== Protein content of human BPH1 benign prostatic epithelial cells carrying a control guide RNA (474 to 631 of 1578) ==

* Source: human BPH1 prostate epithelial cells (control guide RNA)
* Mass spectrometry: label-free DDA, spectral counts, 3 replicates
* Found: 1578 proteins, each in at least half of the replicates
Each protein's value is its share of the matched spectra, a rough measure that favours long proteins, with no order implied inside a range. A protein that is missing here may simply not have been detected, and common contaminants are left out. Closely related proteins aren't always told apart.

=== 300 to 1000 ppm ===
* ABCD3 – ATP-binding cassette sub-family D member 3
* ACADM – Medium-chain specific acyl-CoA dehydrogenase, mitochondrial
* ACADVL – Very long-chain specific acyl-CoA dehydrogenase, mitochondrial
* ACOT9 – Acyl-coenzyme A thioesterase 9, mitochondrial
* ACTR2 – Actin-related protein 2
* AHSA1 – Activator of 90 kDa heat shock protein ATPase homolog 1
* AIFM1 – Apoptosis-inducing factor 1, mitochondrial
* AK4 – Adenylate kinase 4, mitochondrial
* ANP32B – Acidic leucine-rich nuclear phosphoprotein 32 family member B
* ANXA7 – Annexin A7
* APEX1 – DNA repair nuclease/redox regulator APEX1
* API5 – Apoptosis inhibitor 5
* ATAD3A – ATPase family AAA domain-containing protein 3A
* ATIC – Bifunctional purine biosynthesis protein ATIC
* ATL3 – Atlastin-3
* ATP1B3 – Sodium/potassium-transporting ATPase subunit beta-3
* BSG – Basigin
* CACYBP – Calcyclin-binding protein
* CALU – Calumenin
* CAPZA1 – F-actin-capping protein subunit alpha-1
* CAV1 – Caveolin-1
* CBX3 – Chromobox protein homolog 3
* CCDC47 – PAT complex subunit CCDC47
* CD44 – CD44 antigen
* CDC37 – Hsp90 co-chaperone Cdc37
* COPG1 – Coatomer subunit gamma-1
* CPT2 – Carnitine O-palmitoyltransferase 2, mitochondrial
* CYB5R3 – cytochrome-b5 reductase
* DBN1 – Drebrin
* DDX1 – ATP-dependent RNA helicase DDX1
* DDX18 – ATP-dependent RNA helicase DDX18
* DDX47 – Probable ATP-dependent RNA helicase DDX47
* DKC1 – H/ACA ribonucleoprotein complex subunit DKC1
* DNAJB11 – DnaJ homolog subfamily B member 11
* ECH1 – Delta(3,5)-Delta(2,4)-dienoyl-CoA isomerase, mitochondrial
* EIF3E – Eukaryotic translation initiation factor 3 subunit E
* EIF3F – Eukaryotic translation initiation factor 3 subunit F
* EIF3I – Eukaryotic translation initiation factor 3 subunit I
* EIF4B – Eukaryotic translation initiation factor 4B
* EIF5 – Eukaryotic translation initiation factor 5
* EPHA2 – Ephrin type-A receptor 2
* ERLIN2 – Erlin-2
* ERP44 – Endoplasmic reticulum resident protein 44
* ESYT1 – Extended synaptotagmin-1
* ETFB – Electron transfer flavoprotein subunit beta
* F11R – Junctional adhesion molecule A
* FAM3C – Protein FAM3C
* FARSB – Phenylalanine--tRNA ligase beta subunit
* FKBP10 – Peptidyl-prolyl cis-trans isomerase FKBP10
* FKBP3 – Peptidyl-prolyl cis-trans isomerase FKBP3
* FUBP3 – Far upstream element-binding protein 3
* GDI2 – Rab GDP dissociation inhibitor beta
* GFM1 – Elongation factor G, mitochondrial
* GPD2 – Glycerol-3-phosphate dehydrogenase, mitochondrial
* GSPT1 – Eukaryotic peptide chain release factor GTP-binding subunit ERF3A
* HDAC2 – Histone deacetylase 2
* HMGA1 – High mobility group protein HMG-I/HMG-Y
* HMGB2 – High mobility group protein B2
* HMOX2 – Heme oxygenase 2
* HSD17B10 – 3-hydroxyacyl-CoA dehydrogenase type-2
* IARS1 – Isoleucine--tRNA ligase, cytoplasmic
* LARS1 – Leucine--tRNA ligase, cytoplasmic
* LMAN2 – Vesicular integral-membrane protein VIP36
* MANF – Mesencephalic astrocyte-derived neurotrophic factor
* MDH1 – Malate dehydrogenase, cytoplasmic
* ME2 – NAD-dependent malic enzyme, mitochondrial
* NAP1L1 – Nucleosome assembly protein 1-like 1
* NCEH1 – Neutral cholesterol ester hydrolase 1
* NCLN – BOS complex subunit NCLN
* NDUFS1 – NADH-ubiquinone oxidoreductase 75 kDa subunit, mitochondrial
* NNT – NAD(P) transhydrogenase, mitochondrial
* NOLC1 – Nucleolar and coiled-body phosphoprotein 1
* NUDT21 – Cleavage and polyadenylation specificity factor subunit 5
* NUP93 – Nuclear pore complex protein Nup93
* OXCT1 – Succinyl-CoA:3-ketoacid coenzyme A transferase 1, mitochondrial
* P4HA2 – Prolyl 4-hydroxylase subunit alpha-2
* PAICS – Bifunctional phosphoribosylaminoimidazole carboxylase/phosphoribosylaminoimidazole succinocarboxamide synthetase
* PAK2 – Serine/threonine-protein kinase PAK 2
* PFKP – ATP-dependent 6-phosphofructokinase
* PGM1 – Phosphoglucomutase-1
* PHGDH – D-3-phosphoglycerate dehydrogenase
* PLIN3 – Perilipin-3
* PLOD2 – Procollagen-lysine,2-oxoglutarate 5-dioxygenase 2
* PNN – Pinin
* PNP – Purine nucleoside phosphorylase
* PPA1 – Inorganic pyrophosphatase
* PPIF – Peptidyl-prolyl cis-trans isomerase F, mitochondrial
* PRDX3 – Thioredoxin-dependent peroxide reductase, mitochondrial
* PRDX5 – Peroxiredoxin-5, mitochondrial
* PSMA3 – Proteasome subunit alpha type-3
* PSMA4 – Proteasome subunit alpha type-4
* PSMA7 – Proteasome subunit alpha type-7
* PSMB5 – Proteasome subunit beta type-5
* PSMC3 – 26S proteasome regulatory subunit 6A
* PSMC4 – 26S proteasome regulatory subunit 6B
* PSMD1 – 26S proteasome non-ATPase regulatory subunit 1
* PSMD11 – 26S proteasome non-ATPase regulatory subunit 11
* PSMD13 – 26S proteasome non-ATPase regulatory subunit 13
* PSMD3 – 26S proteasome non-ATPase regulatory subunit 3
* PTGES3 – Prostaglandin E synthase 3
* PUF60 – Poly(U)-binding-splicing factor PUF60
* RAB10 – Ras-related protein Rab-10
* RAD23B – UV excision repair protein RAD23 homolog B
* RANGAP1 – Ran GTPase-activating protein 1
* RBBP7 – Histone-binding protein RBBP7
* RBM25 – RNA-binding protein 25
* RBM4 – RNA-binding protein 4
* RDH11 – Retinol dehydrogenase 11
* RNH1 – Ribonuclease inhibitor
* RPA1 – Replication protein A 70 kDa DNA-binding subunit
* RPL19 – Ribosomal protein L19
* RPL21 – Large ribosomal subunit protein eL21
* RPL27A – Large ribosomal subunit protein uL15
* RPL31 – Large ribosomal subunit protein eL31
* RPL32 – Ribosomal protein L32
* RPL34 – Large ribosomal subunit protein eL34
* RPL36 – Large ribosomal subunit protein eL36
* RPL9 – Large ribosomal subunit protein uL6
* RPS20 – Small ribosomal subunit protein uS10
* RPS26 – Small ribosomal subunit protein eS26
* RPS27 – Small ribosomal subunit protein eS27
* RRM1 – Ribonucleoside-diphosphate reductase large subunit
* RRP12 – RRP12-like protein
* RTN4 – Reticulon-4
* SAP18 – Histone deacetylase complex subunit SAP18
* SEC61A1 – SEC61 translocon subunit alpha 1
* SEC63 – Translocation protein SEC63 homolog
* SEPTIN2 – Septin-2
* SET – Protein SET
* SF1 – Splicing factor 1
* SF3A3 – Splicing factor 3A subunit 3
* SFXN1 – Sideroflexin-1
* SLC7A5 – Solute carrier family 7 member 5
* SMC3 – Structural maintenance of chromosomes protein 3
* SMU1 – WD40 repeat-containing protein SMU1
* SNRPA1 – U2 small nuclear ribonucleoprotein A'
* SOD1 – Superoxide dismutase [Cu-Zn]
* SOD2 – Superoxide dismutase [Mn], mitochondrial
* SRP14 – Signal recognition particle 14 kDa protein
* SRRM2 – Serine/arginine repetitive matrix protein 2
* SRSF3 – Serine/arginine-rich splicing factor 3
* STAU1 – Double-stranded RNA-binding protein Staufen homolog 1
* STRAP – Serine-threonine kinase receptor-associated protein
* TACSTD2 – Tumor-associated calcium signal transducer 2
* TARDBP – TAR DNA-binding protein 43
* TCEA1 – Transcription elongation factor A protein 1
* THRAP3 – Thyroid hormone receptor-associated protein 3
* TMED10 – Transmembrane emp24 domain-containing protein 10
* TRA2B – Transformer-2 protein homolog beta
* TRIM29 – Tripartite motif-containing protein 29
* TXN – Thioredoxin
* TXNDC12 – Thioredoxin domain-containing protein 12
* TXNL1 – Thioredoxin-like protein 1
* USP7 – Ubiquitin carboxyl-terminal hydrolase 7
* WDR1 – WD repeat domain 1
* WDR43 – WD repeat-containing protein 43
* XRN2 – 5'-3' exoribonuclease 2
* YWHAG – 14-3-3 protein gamma